NAT10 – RNA cytidine acetyltransferase in Chlorocebus sabaeus

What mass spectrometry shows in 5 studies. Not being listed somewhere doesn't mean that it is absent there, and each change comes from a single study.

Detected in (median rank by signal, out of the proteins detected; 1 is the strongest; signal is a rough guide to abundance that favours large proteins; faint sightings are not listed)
  COS-7 cells  rank 1200 of 7900 (1 study)
  Vero E6 cells (Chlorocebus sabaeus with Severe acute respiratory syndrome coronavirus 2)  rank 1600 of 4300 (4 studies, 940 to 2000)
  Vero E6 cells  rank 2100 of 6100 (1 study)